Mus musculus CXADR-like membrane protein (Clmp)

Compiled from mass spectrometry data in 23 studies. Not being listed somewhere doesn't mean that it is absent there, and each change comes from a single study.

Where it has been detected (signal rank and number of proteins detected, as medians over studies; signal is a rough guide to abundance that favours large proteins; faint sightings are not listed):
  thoracic aorta | no. 2200 of 7900 (1 study)
  cortical neurons | no. 3200 of 6700 (2 studies, 1800 to 4600)
  ML-1 cells | no. 3600 of 7100 (1 study)
  NIH-3T3 cells | no. 3600 of 6800 (1 study)
  fibroblasts | no. 4000 of 7900 (1 study)
  cortical neurons (Mus musculus with West Nile virus) | no. 3200 of 4800 (1 study)
  embryonic cerebral cortex | no. 3600 of 6200 (2 studies, 3000 to 4300)
  primary neurons | no. 4500 of 9200 (1 study)
  tenocytes | no. 3700 of 6200 (1 study)
  gonadal white adipocytes | no. 4700 of 7600 (1 study)
  hippocampus | no. 4500 of 6800 (3 studies, 4200 to 4700)
  cortex | no. 4600 of 6700 (1 study)
  mammary xenograft tumor (Homo sapiens with Mus musculus) | no. 5100 of 8100 (1 study)
  cerebral cortex | no. 5500 of 8600 (1 study)
  visceral adipose tissue | no. 5800 of 8700 (1 study)

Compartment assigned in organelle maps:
  plasma membrane | cortical neurons, primary neurons

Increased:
  mouse C2C12 myoblast cells; Psme3 siRNA vs control luciferase siRNA: 1.8x (n=2)
  24 h urine collections from adult LRP2(fl/fl);apoE-Cre mice; proximal tubule megalin deletion vs Cre-negative control, before cardiac arrest and CPR: 4.4x (n=2)

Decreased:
  mouse embryonic fibroblasts and early iPSC colonies during reprogramming with Yamanaka factors; day 3 vs day 0 of reprogramming, CYLD-deficient: 2x (n=3)

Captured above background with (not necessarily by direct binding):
  primary hippocampal neurons from wild-type neonatal mice cultured to DIV12, biotinylated by antibody-guided proximity labeling; anti-IgLON5 antibody-induced IgLON5 cluster proximity labeling vs control IgG labeling: 5x (n=4)

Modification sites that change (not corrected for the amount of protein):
  T363 phosphorylation (Q8R373): mouse 3T3-L1 adipocytes differentiated in culture; insulin (100 nM, 10 min) vs no insulin, in TNF-treated cells: 16x higher (n=4)
  T363 phosphorylation (Q8R373): mouse 3T3-L1 adipocytes differentiated in culture; insulin (100 nM, 10 min) vs no insulin, in MPQ-treated cells: 11x higher (n=4)